**TG 20:0_18:1_18:1**

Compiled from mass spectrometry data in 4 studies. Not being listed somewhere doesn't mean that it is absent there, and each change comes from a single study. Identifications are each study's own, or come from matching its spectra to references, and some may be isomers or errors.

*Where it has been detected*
  latex (Hevea brasiliensis) | 1 study
  latex (Hevea guianensis) | 1 study
  latex (Hevea pauciflora) | 1 study
  latex (Hevea spruceana) | 1 study
  bone (Homo sapiens) | 1 study
  blood (Homo sapiens) | 1 study
  liver (Mus musculus) | 1 study

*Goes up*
  hepatocyte-specific Fitm2 knockout vs floxed control [liver of chow-fed mice]: 3.6x (n=5)